Gallus gallus UBB – Polyubiquitin-B [A0A1D5P546]

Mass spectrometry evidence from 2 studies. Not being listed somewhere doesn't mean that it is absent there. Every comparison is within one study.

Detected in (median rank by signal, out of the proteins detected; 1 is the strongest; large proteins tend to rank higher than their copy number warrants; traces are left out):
* chondrogenic micromass culture; #34 of 5900 (1 study)

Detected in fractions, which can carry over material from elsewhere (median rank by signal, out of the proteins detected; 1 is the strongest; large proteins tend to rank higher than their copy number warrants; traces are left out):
* egg yolk, extracellular vesicles; #45 of 490 (1 study)

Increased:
* chondrogenic micromass cultures from chicken embryonic limb bud chondroprogenitor cells | day 15 vs day 1 of chondrogenic culture | 1.6x (n=3)
* chondrogenic micromass cultures from chicken embryonic limb bud chondroprogenitor cells | day 6 vs day 1 of chondrogenic culture | 1.6x (n=3)